== Streptolysin O versus C5a peptidase pull-down from 50% diluted human plasma ==

Two tagged surface or secreted proteins of Streptococcus pyogenes were compared as baits for binding partners in pooled human plasma diluted to half strength. Streptolysin O is a cholesterol-dependent cytolysin; C5a peptidase (SCPA) is a protease that inactivates the complement fragment C5a. Because both are streptococcal antigens, this comparison highlights plasma proteins that prefer streptolysin O.

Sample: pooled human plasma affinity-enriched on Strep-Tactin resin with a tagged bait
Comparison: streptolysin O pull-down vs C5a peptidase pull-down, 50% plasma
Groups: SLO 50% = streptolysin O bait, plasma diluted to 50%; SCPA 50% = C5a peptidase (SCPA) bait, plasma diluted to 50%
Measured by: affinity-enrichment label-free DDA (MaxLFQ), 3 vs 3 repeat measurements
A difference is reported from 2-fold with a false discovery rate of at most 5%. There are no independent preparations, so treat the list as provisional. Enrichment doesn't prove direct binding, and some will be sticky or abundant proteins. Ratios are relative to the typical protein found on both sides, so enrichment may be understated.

Of 61 proteins compared, 12 were enriched.

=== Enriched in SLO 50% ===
gene	protein_id	fold	same_direction_in	q
C4BPA	P04003	39x	3/3	0.0003
APOE	P02649	10x	3/3	6e-06
IGHG4	P01861	4.3x	3/3	0.002
CLU	P10909	3.9x	3/3	0.0002
C4B	P0C0L5	2.9x	3/3	0.002
C3	P01024	2.7x	3/3	0.0003
VTN	P04004	2.3x	3/3	0.0003

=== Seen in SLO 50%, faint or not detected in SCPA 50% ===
id	protein_id	replicates_detected
IGLV3-27	P01718	3/3
IGKV3-15/IGKV3-7/IGKV3D-7	P01624	3/3
A0A0G2JRQ6	A0A0G2JRQ6	3/3
C1QB	P02746	3/3
PLG	P00747	3/3

C4b-binding protein (39-fold), apolipoprotein E (10-fold), clusterin and vitronectin are the leading differences. Plasminogen was detected only with the streptolysin O bait, as were several immunoglobulin variable regions, suggesting antibody clones that recognise this toxin specifically.